**Uncharacterized protein (TTLL12) in Cavia porcellus**

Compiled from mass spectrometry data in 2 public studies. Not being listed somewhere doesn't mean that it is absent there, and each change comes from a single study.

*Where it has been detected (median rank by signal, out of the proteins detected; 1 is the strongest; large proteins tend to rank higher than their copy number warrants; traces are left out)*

• retina — rank 810 of 6600 (1 study)
• sclera — rank 1700 of 6100 (1 study)
• choroid — rank 1800 of 6700 (1 study)
• cochlea — rank 880 of 1300 (1 study)